## Saccharomyces cerevisiae IWR1, RNA polymerase II nuclear localization protein IWR1

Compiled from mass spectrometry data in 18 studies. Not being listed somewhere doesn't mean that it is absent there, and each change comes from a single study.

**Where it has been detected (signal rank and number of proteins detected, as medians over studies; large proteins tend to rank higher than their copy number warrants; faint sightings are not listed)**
- cultured cells [rank 2300 of 4000 (15 studies, middle half 2000 to 2500)]

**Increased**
- Zeocin vs untreated, in wild-type cells, in chromatin fraction of alpha-factor G1-arrested Saccharomyces cerevisiae cells: 1.3-fold (n=3)

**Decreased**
- 42 °C for 60 min vs 25 °C, Hsf1-depleted Msn2/4-deleted cells, in Saccharomyces cerevisiae cells: quantified only in Mutant soluble 25C (n=3)

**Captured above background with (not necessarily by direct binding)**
- eGFP-Atg8 pull-down vs untagged control, in anti-GFP pull-downs from rapamycin-treated Saccharomyces cerevisiae cells: 2-fold (n=4)